Title: NCU09537 Rho-GTPase-activating protein 8 in Neurospora crassa

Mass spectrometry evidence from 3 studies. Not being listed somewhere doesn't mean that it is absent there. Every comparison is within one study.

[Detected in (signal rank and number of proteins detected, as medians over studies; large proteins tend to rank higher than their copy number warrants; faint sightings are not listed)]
- mycelium; rank 240 of 3600 (1 study)
- cultured cells; rank 630 of 3200 (2 studies, 380 to 880)
- conidia; rank 1100 of 3600 (1 study)